ZMO0026 (Sel1 domain protein repeat-containing protein), Zymomonas mobilis

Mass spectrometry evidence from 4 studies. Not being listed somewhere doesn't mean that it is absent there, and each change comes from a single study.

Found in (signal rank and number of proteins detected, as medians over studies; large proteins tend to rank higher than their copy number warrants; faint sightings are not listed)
  cultured cells  #950 of 1400 (3 studies, 950 to 1100)

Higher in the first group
  15 mM NH4Cl added for 60 min vs N2-fixing control without ammonium — anaerobic minimal-medium cultures of Zymomonas mobilis ZM4 grown on glucose — 1.8× (n=2)
  15 mM NH4Cl added for 120 min vs N2-fixing control without ammonium — anaerobic minimal-medium cultures of Zymomonas mobilis ZM4 grown on glucose — 2.3× (n=2)
  0.3 M ethanol vs untreated minimal medium — Zymomonas mobilis ZM4 cultures grown anaerobically — 4.9× (n=3)
  0.6 M ethanol vs untreated minimal medium — Zymomonas mobilis ZM4 cultures grown anaerobically — 3.4× (n=3)
  0.8 M ethanol vs untreated minimal medium — Zymomonas mobilis ZM4 cultures grown anaerobically — 2.5× (n=3)

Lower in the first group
  cellobiose-adapted growth vs glucose growth — extracellular fraction (culture supernatant) of Zymomonas mobilis ZM4 expressing Caulobacter crescentus glycosyl hydrolase GH3 — quantified only in glucose (n=3)
  sucrose-adapted growth vs glucose growth — extracellular fraction (culture supernatant) of Zymomonas mobilis ZM4 expressing Caulobacter crescentus glycosyl hydrolase GH3 — 2.5× (n=3)
  aerobic vs anaerobic growth, rich medium, growth phase — Zymomonas mobilis ZM4 cells grown in rich medium with glucose — 1.7× (n=3)
  aerobic vs anaerobic growth, rich medium, stationary phase — Zymomonas mobilis ZM4 cells grown in rich medium with glucose — 2.7× (n=3)
  6 h vs first sample during ammonium-limited shift to N2 fixation — anaerobic minimal-medium cultures of Zymomonas mobilis ZM4 grown on glucose — 3.4× (n=3)
  50% hydrolysate vs minimal medium — Zymomonas mobilis ZM4 cultures grown anaerobically — 3.3× (n=3)
  100% hydrolysate vs minimal medium — Zymomonas mobilis ZM4 cultures grown anaerobically — 2.2× (n=3)
  0.15 M isobutanol vs untreated minimal medium — Zymomonas mobilis ZM4 cultures grown anaerobically — 19× (n=4)